# Xenopus laevis pold1.L, DNA polymerase

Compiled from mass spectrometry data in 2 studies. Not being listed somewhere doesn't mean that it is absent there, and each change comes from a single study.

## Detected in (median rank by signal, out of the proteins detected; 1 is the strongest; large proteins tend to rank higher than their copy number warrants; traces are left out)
- oocytes	no. 710 of 5100 (1 study)

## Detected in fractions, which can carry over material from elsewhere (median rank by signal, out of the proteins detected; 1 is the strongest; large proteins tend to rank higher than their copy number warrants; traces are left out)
- egg extract, chromatin	no. 310 of 1200 (1 study)

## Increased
- UV-C (2000 J/m2) treated vs untreated sperm chromatin, both in mock-depleted extract — chromatin-bound proteins from sperm chromatin incubated in Xenopus laevis egg extract — 3.3× (n=4)